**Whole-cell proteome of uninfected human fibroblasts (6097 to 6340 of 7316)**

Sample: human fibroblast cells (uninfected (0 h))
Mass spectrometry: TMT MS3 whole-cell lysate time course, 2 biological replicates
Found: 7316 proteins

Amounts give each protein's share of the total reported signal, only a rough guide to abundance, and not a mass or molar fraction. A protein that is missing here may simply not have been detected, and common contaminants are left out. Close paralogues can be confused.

EPHA5 – Ephrin type-A receptor 5 [21 ppm]
KRIT1 – Krev interaction trapped protein 1 [21 ppm]
UBE2R2 – Ubiquitin-conjugating enzyme E2 R2 [21 ppm]
GLRX5 – Glutaredoxin-related protein 5, mitochondrial [21 ppm]
FAM83G – Protein FAM83G [21 ppm]
ZFYVE26 – Zinc finger FYVE domain-containing protein 26 [21 ppm]
TEAD1 – Transcriptional enhancer factor TEF-1 [21 ppm]
KLF3 – Krueppel-like factor 3 [21 ppm]
SEC14L1 – SEC14-like protein 1 [21 ppm]
ABCD1 – ATP-binding cassette sub-family D member 1 [21 ppm]
SCD5 – Stearoyl-CoA desaturase 5 [21 ppm]
SGIP1 – SH3-containing GRB2-like protein 3-interacting protein 1 [21 ppm]
DEGS1 – Sphingolipid delta(4)-desaturase DES1 [21 ppm]
MSANTD2 – Myb/SANT-like DNA-binding domain-containing protein 2 [21 ppm]
PTS – 6-pyruvoyl tetrahydrobiopterin synthase [21 ppm]
CLDND1 – Claudin domain-containing protein 1 [21 ppm]
ZBTB4 – Zinc finger and BTB domain-containing protein 4 [20 ppm]
CABIN1 – Calcineurin-binding protein cabin-1 [20 ppm]
FKBPL – FK506-binding protein-like [20 ppm]
TMEM63B – Mechanosensitive cation channel TMEM63B [20 ppm]
CIAO2B – Cytosolic iron-sulfur assembly component 2B [20 ppm]
RPL36AL – Ribosomal protein eL42-like [20 ppm]
PLEKHA1 – Pleckstrin homology domain-containing family A member 1 [20 ppm]
FAM83D – Protein FAM83D [20 ppm]
TTC33 – Tetratricopeptide repeat protein 33 [20 ppm]
L1RE1 – LINE-1 retrotransposable element ORF1 protein [20 ppm]
RING1 – E3 ubiquitin-protein ligase RING1 [20 ppm]
RTL8C – Retrotransposon Gag-like protein 8C [20 ppm]
SUPT4H1 – Transcription elongation factor SPT4 [20 ppm]
ZFAND3 – AN1-type zinc finger protein 3 [20 ppm]
SERINC1 – Serine incorporator 1 [20 ppm]
GATC – Glutamyl-tRNA(Gln) amidotransferase subunit C, mitochondrial [20 ppm]
TMEM9B – Transmembrane protein 9B [20 ppm]
KPTN – KICSTOR complex protein kaptin [20 ppm]
ZBTB7B – Zinc finger and BTB domain-containing protein 7B [20 ppm]
CD274 – Programmed cell death 1 ligand 1 [20 ppm]
ZNF503 – Zinc finger protein 503 [20 ppm]
SLC30A4 – Probable proton-coupled zinc antiporter SLC30A4 [20 ppm]
BRF1 – Transcription factor IIIB 90 kDa subunit [20 ppm]
IFT25 – Intraflagellar transport protein 25 homolog [20 ppm]
PTX3 – Pentraxin-related protein PTX3 [20 ppm]
NR2C2AP – Nuclear receptor 2C2-associated protein [20 ppm]
M – Matrix protein from Sendai virus [20 ppm]
TGFBR1 – TGF-beta receptor type-1 [20 ppm]
MTX3 – Metaxin-3 [20 ppm]
KIF16B – Kinesin-like protein KIF16B [20 ppm]
ZC3H10 – Zinc finger CCCH domain-containing protein 10 [20 ppm]
CSF1 – Macrophage colony-stimulating factor 1 [20 ppm]
CERS2 – Ceramide synthase 2 [20 ppm]
ARSK – Arylsulfatase K [20 ppm]
COX15 – Heme A synthase COX15 [20 ppm]
JUN – Transcription factor Jun [20 ppm]
DDHD1 – Phospholipase DDHD1 [20 ppm]
GSTT1 – Glutathione S-transferase theta-1 [20 ppm]
MAP1LC3A – Microtubule-associated protein 1 light chain 3 alpha [20 ppm]
TAF3 – Transcription initiation factor TFIID subunit 3 [20 ppm]
TNFRSF12A – Tumor necrosis factor receptor superfamily member 12A [20 ppm]
FAM162A – Protein FAM162A [20 ppm]
RTKN – Rhotekin [20 ppm]
ALDH1A2 – Retinal dehydrogenase 2 [20 ppm]
NAA40 – N-alpha-acetyltransferase 40 [20 ppm]
ELP6 – Elongator complex protein 6 [20 ppm]
CDCA7L – Cell division cycle-associated 7-like protein [20 ppm]
ANKS1B – Ankyrin repeat and sterile alpha motif domain-containing protein 1B [20 ppm]
CERS5 – Ceramide synthase 5 [20 ppm]
NHS – Actin remodeling regulator NHS [20 ppm]
APOO – MICOS complex subunit MIC26 [20 ppm]
B3GAT3 – Galactosylgalactosylxylosylprotein 3-beta-glucuronosyltransferase 3 [20 ppm]
OARD1 – ADP-ribose glycohydrolase OARD1 [20 ppm]
UQCRH – Cytochrome b-c1 complex subunit 6, mitochondrial [20 ppm]
PLEKHA3 – Pleckstrin homology domain-containing family A member 3 [20 ppm]
XIRP1 – Xin actin-binding repeat-containing protein 1 [20 ppm]
TTF1 – Transcription termination factor 1 [20 ppm]
SORBS2 – Sorbin and SH3 domain-containing protein 2 [20 ppm]
APBB2 – Amyloid beta precursor protein binding family B member 2 [20 ppm]
RLIG1 – RNA ligase 1 [20 ppm]
METTL5 – rRNA N(6)-adenosine-methyltransferase METTL5 [20 ppm]
ORC6 – Origin recognition complex subunit 6 [20 ppm]
HYPK – Huntingtin-interacting protein K [20 ppm]
EZH1 – Histone-lysine N-methyltransferase EZH1 [20 ppm]
PBLD – Phenazine biosynthesis-like domain-containing protein [20 ppm]
TXNRD3 – Thioredoxin reductase 3 [20 ppm]
CNNM2 – Metal transporter CNNM2 [20 ppm]
PAN2 – PAN2-PAN3 deadenylation complex catalytic subunit PAN2 [20 ppm]
MIGA2 – Mitoguardin 2 [20 ppm]
PEX13 – Peroxisomal membrane protein PEX13 [20 ppm]
MAD2L1BP – MAD2L1-binding protein [20 ppm]
ICE1 – Little elongation complex subunit 1 [19 ppm]
USP35 – Ubiquitin carboxyl-terminal hydrolase 35 [19 ppm]
ANKRD12 – Ankyrin repeat domain-containing protein 12 [19 ppm]
GEMIN8 – Gem-associated protein 8 [19 ppm]
TEPSIN – AP-4 complex accessory subunit Tepsin [19 ppm]
EBAG9 – Receptor-binding cancer antigen expressed on SiSo cells [19 ppm]
BORCS7 – BLOC-1-related complex subunit 7 [19 ppm]
KAT5 – Histone acetyltransferase KAT5 [19 ppm]
CISD3 – CDGSH iron-sulfur domain-containing protein 3, mitochondrial [19 ppm]
HACE1 – E3 ubiquitin-protein ligase HACE1 [19 ppm]
PIMREG – Protein PIMREG [19 ppm]
LIN9 – Protein lin-9 homolog [19 ppm]
NUSAP1 – Nucleolar and spindle-associated protein 1 [19 ppm]
SLBP – Histone RNA hairpin-binding protein [19 ppm]
ACTBL2 – Beta-actin-like protein 2 [19 ppm]
RCAN3 – Calcipressin-3 [19 ppm]
RAB7B – Ras-related protein Rab-7b [19 ppm]
TUBG1 – Tubulin gamma-1 chain [19 ppm]
CD320 – CD320 antigen [19 ppm]
FAM168A – Protein FAM168A [19 ppm]
ACAP3 – Arf-GAP with coiled-coil, ANK repeat and PH domain-containing protein 3 [19 ppm]
BCS1L – Mitochondrial chaperone BCS1 [19 ppm]
LSM3 – U6 snRNA-associated Sm-like protein LSm3 [19 ppm]
OGFOD3 – 2-oxoglutarate and iron-dependent oxygenase domain-containing protein 3 [19 ppm]
RNASEH2C – Ribonuclease H2 subunit C [19 ppm]
LDB1 – LIM domain-binding protein 1 [19 ppm]
TMEM70 – Transmembrane protein 70, mitochondrial [19 ppm]
UBE2S – Ubiquitin-conjugating enzyme E2 S [19 ppm]
KMT2B – Histone-lysine N-methyltransferase 2B [19 ppm]
DHRSX – Polyprenol dehydrogenase [19 ppm]
MAP9 – Microtubule-associated protein 9 [19 ppm]
CDH6 – Cadherin-6 [19 ppm]
NKIRAS2 – NF-kappa-B inhibitor-interacting Ras-like protein 2 [19 ppm]
SSNA1 – Microtubule nucleation factor SSNA1 [19 ppm]
ARL2BP – ADP-ribosylation factor-like protein 2-binding protein [19 ppm]
ITPRIPL2 – Inositol 1,4,5-trisphosphate receptor-interacting protein-like 2 [19 ppm]
TUT1 – Speckle targeted PIP5K1A-regulated poly(A) polymerase [19 ppm]
ALPL – Alkaline phosphatase, tissue-nonspecific isozyme [19 ppm]
RPAP1 – RNA polymerase II-associated protein 1 [19 ppm]
PCDHGC3 – Protocadherin gamma-C3 [19 ppm]
LATS2 – Serine/threonine-protein kinase LATS2 [19 ppm]
CAVIN2 – Caveolae-associated protein 2 [19 ppm]
LRP12 – Low-density lipoprotein receptor-related protein 12 [19 ppm]
VMA12 – Vacuolar ATPase assembly protein VMA12 [19 ppm]
LZTS1 – Leucine zipper putative tumor suppressor 1 [19 ppm]
IER3IP1 – Immediate early response 3-interacting protein 1 [19 ppm]
C2CD2 – C2 domain-containing protein 2 [19 ppm]
BCL2L1 – Bcl-2-like protein 1 [19 ppm]
ZNF346 – Zinc finger protein 346 [19 ppm]
TMEM104 – Transmembrane protein 104 [19 ppm]
PLXNA3 – Plexin-A3 [19 ppm]
GAS2L3 – GAS2-like protein 3 [19 ppm]
MLPH – Melanophilin [19 ppm]
ZFP36L1 – mRNA decay activator protein ZFP36L1 [19 ppm]
SURF2 – Surfeit locus protein 2 [19 ppm]
MTFR1L – Mitochondrial fission regulator 1-like [19 ppm]
QRSL1 – Glutamyl-tRNA(Gln) amidotransferase subunit A, mitochondrial [19 ppm]
CNOT6L – CCR4-NOT transcription complex subunit 6-like [19 ppm]
DPAGT1 – UDP-N-acetylglucosamine--dolichyl-phosphate N-acetylglucosaminephosphotransferase [19 ppm]
ACSF3 – Malonate--CoA ligase ACSF3, mitochondrial [19 ppm]
MPPE1 – Metallophosphoesterase 1 [19 ppm]
TMEM181 – Transmembrane protein 181 [19 ppm]
TTC3 – E3 ubiquitin-protein ligase TTC3 [19 ppm]
HAUS2 – HAUS augmin-like complex subunit 2 [19 ppm]
TAF5L – TAF5-like RNA polymerase II p300/CBP-associated factor-associated factor 65 kDa subunit 5L [18 ppm]
AMOT – Angiomotin [18 ppm]
ZC3H6 – Zinc finger CCCH domain-containing protein 6 [18 ppm]
KLF12 – Krueppel-like factor 12 [18 ppm]
RXRA – Retinoic acid receptor RXR-alpha [18 ppm]
KDM5D – Lysine-specific demethylase 5D [18 ppm]
HSD17B6 – 17-beta-hydroxysteroid dehydrogenase type 6 [18 ppm]
TENT5A – Terminal nucleotidyltransferase 5A [18 ppm]
SHKBP1 – SH3KBP1-binding protein 1 [18 ppm]
FGFR1OP2 – FGFR1 oncogene partner 2 [18 ppm]
TANC2 – Protein TANC2 [18 ppm]
TNIP2 – TNFAIP3-interacting protein 2 [18 ppm]
SLC26A6 – Solute carrier family 26 member 6 [18 ppm]
FGD6 – FYVE, RhoGEF and PH domain-containing protein 6 [18 ppm]
SSBP4 – Single-stranded DNA-binding protein 4 [18 ppm]
ADAMTS4 – A disintegrin and metalloproteinase with thrombospondin motifs 4 [18 ppm]
PIGX – GPI alpha-1,4-mannosyltransferase I, stabilizing subunit [18 ppm]
PCDHGB4 – Protocadherin gamma-B4 [18 ppm]
POLR2M – DNA-directed RNA polymerase II subunit GRINL1A [18 ppm]
KMT2E – Inactive histone-lysine N-methyltransferase 2E [18 ppm]
PWWP2A – PWWP domain-containing protein 2A [18 ppm]
ATRN – Attractin [18 ppm]
THSD4 – Thrombospondin type-1 domain-containing protein 4 [18 ppm]
AIFM2 – Ferroptosis suppressor protein 1 [18 ppm]
MRPL30 – Large ribosomal subunit protein uL30m [18 ppm]
RANBP10 – Ran-binding protein 10 [18 ppm]
HJURP – Holliday junction recognition protein [18 ppm]
STX16 – Syntaxin-16 [18 ppm]
HGSNAT – Heparan-alpha-glucosaminide N-acetyltransferase [18 ppm]
DKK3 – Dickkopf-related protein 3 [18 ppm]
FAT3 – Protocadherin Fat 3 [18 ppm]
STARD7 – StAR-related lipid transfer protein 7, mitochondrial [18 ppm]
UMAD1 – UBAP1-MVB12-associated (UMA)-domain containing protein 1 [18 ppm]
MARK4 – MAP/microtubule affinity-regulating kinase 4 [18 ppm]
TBX2 – T-box transcription factor TBX2 [18 ppm]
NTHL1 – Endonuclease III-like protein 1 [18 ppm]
AURKA – Aurora kinase A [18 ppm]
MON1A – Vacuolar fusion protein MON1 homolog A [18 ppm]
F8A1 – 40-kDa huntingtin-associated protein [18 ppm]
TFDP1 – Transcription factor Dp-1 [18 ppm]
ATXN7 – Ataxin-7 [18 ppm]
TIMM8B – Mitochondrial import inner membrane translocase subunit Tim8 B [18 ppm]
USP20 – Ubiquitin carboxyl-terminal hydrolase 20 [18 ppm]
ZBTB40 – Zinc finger and BTB domain-containing protein 40 [18 ppm]
C2CD2L – Phospholipid transfer protein C2CD2L [18 ppm]
TSPYL4 – Testis-specific Y-encoded-like protein 4 [18 ppm]
GALC – Galactocerebrosidase [18 ppm]
SMIM13 – Small integral membrane protein 13 [18 ppm]
DMAC2 – Distal membrane-arm assembly complex protein 2 [18 ppm]
XAF1 – XIAP-associated factor 1 [18 ppm]
SOCS5 – Suppressor of cytokine signaling 5 [18 ppm]
BUD13 – BUD13 homolog [18 ppm]
FAM219A – Protein FAM219A [18 ppm]
MTHFR – Methylenetetrahydrofolate reductase (NADPH) [18 ppm]
ITM2C – Integral membrane protein 2C [18 ppm]
POP7 – Ribonuclease P protein subunit p20 [18 ppm]
MUL1 – Mitochondrial ubiquitin ligase activator of NFKB 1 [18 ppm]
KLHL42 – Kelch-like protein 42 [18 ppm]
MTERF4 – Transcription termination factor 4, mitochondrial [18 ppm]
HECTD4 – Probable E3 ubiquitin-protein ligase HECTD4 [18 ppm]
CTU1 – Cytoplasmic tRNA 2-thiolation protein 1 [18 ppm]
CEP128 – Centrosomal protein of 128 kDa [18 ppm]
MICU2 – Calcium uptake protein 2, mitochondrial [18 ppm]
MRPL54 – Large ribosomal subunit protein mL54 [18 ppm]
LETMD1 – LETM1 domain-containing protein 1 [18 ppm]
CARD19 – Caspase recruitment domain-containing protein 19 [18 ppm]
BRI3 – Membrane protein BRI3 [18 ppm]
PTGIS – Prostacyclin synthase [18 ppm]
USP3 – Ubiquitin carboxyl-terminal hydrolase 3 [18 ppm]
BRWD1 – Bromodomain and WD repeat-containing protein 1 [17 ppm]
METTL9 – Protein-L-histidine N-pros-methyltransferase [17 ppm]
THAP12 – 52 kDa repressor of the inhibitor of the protein kinase [17 ppm]
VPS72 – Vacuolar protein sorting-associated protein 72 homolog [17 ppm]
MBD4 – Methyl-CpG-binding domain protein 4 [17 ppm]
SELENOM – Selenoprotein M [17 ppm]
AS3MT – Arsenite methyltransferase [17 ppm]
MMTAG2 – Multiple myeloma tumor-associated protein 2 [17 ppm]
CDC45 – Cell division control protein 45 homolog [17 ppm]
IGFBP6 – Insulin-like growth factor-binding protein 6 [17 ppm]
UQCRFS1 – Cytochrome b-c1 complex subunit Rieske, mitochondrial [17 ppm]
SFXN5 – Sideroflexin-5 [17 ppm]
ESCO2 – N-acetyltransferase ESCO2 [17 ppm]
DSTYK – Dual serine/threonine and tyrosine protein kinase [17 ppm]
IRAK3 – Interleukin-1 receptor-associated kinase 3 [17 ppm]
UBN1 – Ubinuclein-1 [17 ppm]
FASTKD3 – FAST kinase domain-containing protein 3, mitochondrial [17 ppm]
SNRK – SNF-related serine/threonine-protein kinase [17 ppm]
CDC42SE2 – CDC42 small effector protein 2 [17 ppm]
N4BP2L2 – NEDD4-binding protein 2-like 2 [17 ppm]
TRAPPC2L – Trafficking protein particle complex subunit 2-like protein [17 ppm]
CHMP4C – Charged multivesicular body protein 4c [17 ppm]
IRF2 – Interferon regulatory factor 2 [17 ppm]
UBE2G2 – Ubiquitin-conjugating enzyme E2 G2 [17 ppm]